== Small acidic metabolites in serum of uninfected C57BL/6 mice (HILIC LC-MS, negative ion mode) ==

Serum from healthy adult C57BL/6 mice, used as uninfected controls in a study of Escherichia coli peritonitis, was extracted with cold methanol and analysed by untargeted hydrophilic-interaction LC-MS in negative ion mode. This mode favours organic acids, free fatty acids, bile acids and conjugates such as hippuric acid, a glycine conjugate of benzoate that largely derives from gut microbial metabolism of dietary aromatics.

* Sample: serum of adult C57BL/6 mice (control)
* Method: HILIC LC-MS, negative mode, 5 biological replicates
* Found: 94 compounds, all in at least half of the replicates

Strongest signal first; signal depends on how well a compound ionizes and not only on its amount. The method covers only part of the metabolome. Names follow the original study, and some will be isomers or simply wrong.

1. Lactic acid
2. Oleic acid
3. Linoleic acid
4. Taurine
5. Citric acid
6. Indoxyl sulfate
7. Pyruvic acid
8. Stearic acid
9. Malic acid
10. Palmitoleic acid
11. 3-Hydroxybutyric acid
12. Uric acid
13. Docosahexaenoic acid
14. Pyroglutamic acid
15. Myristic acid
16. Linolenic acid
17. Arachidonic acid
18. Succinic acid
19. 5-Feruloylquinic acid
20. LPA 18:1
21. 1,5-Anhydrosorbitol
22. beta-Muricholic acid
23. Hippuric acid
24. Aspartic acid
25. Indole-3-pyruvic acid
26. Glycerol
27. Allantoin
28. cis-Aconitic acid
29. 2-Hydroxybutyric acid or 3-Hydroxybutyric acid
30. Uridine
31. Deoxycholic acid
32. Dihomo-gamma-linolenic acid
33. D-2-Hydroxyglutaric acid
34. Methyl indole-3-acetate
35. Ascorbic acid 2-sulfate
36. FA 20:1
37. Pseudouridine
38. FA 17:1
39. 4-Hydroxyphenyllactic acid
40. Glycerol 3-phosphate
41. Gluconic acid
42. Thymine
43. FA 20:2
44. 10(11)-EpDPA
45. Pentadecanoic acid
46. O-Acetylserine
47. Orotic acid
48. Phenylacetylglycine
49. N-Acetyltryptophan
50. Iditol
51. Methylsuccinic acid
52. 16-Hydroxyhexadecanoic acid
53. 3-Hydroxy-3-methylglutaric acid
54. S-Sulfocysteine
55. N-Acetylphenylalanine
56. N-Acetylasparagine
57. myo-Inositol
58. Citraconic acid
59. Ribose 5-phosphate
60. Theophylline
61. Glucose 6-phosphate
62. N-Acetylglutamic acid
63. Xanthosine
64. 3-Methylphenylacetic acid
65. Cinnamic acid
66. 3-Phosphoglyceric acid
67. Glucaric acid
68. Taurochenodeoxycholic acid
69. Cysteinesulfinic acid
70. 5-Hydroxyindoleacetic acid
71. Isovalerylglycine
72. Inosine
73. Glutathione disulfide
74. Dihydroxyacetone phosphate or Glyceraldehyde 3-phosphate
75. p-Cresol
76. N-Acetylmethionine
77. Malonic acid
78. Phenyllactic acid
79. Tetradecanedioic acid
80. Cinnamoylglycine
81. Orotidine
82. N-Acetylneuraminic acid
83. Deoxyuridine
84. Tiglylglycine
85. Ribulose 5-phosphate
86. Deoxycytidine
87. Glycylleucine
88. N-Glycolylneuraminic acid
89. N-Acetylglucosamine 1-phosphate
90. Anserine
91. Sedoheptulose 7-phosphate
92. ADP-ribose
93. N-Acetylaspartylglutamic acid
94. Quinolinic acid

Lactic acid dominates, followed by free fatty acids such as oleic and linoleic acid, taurine and citric acid. Gut microbe-derived compounds are also detected, including indoxyl sulfate, hippuric acid, phenylacetylglycine and secondary bile acids such as deoxycholic acid.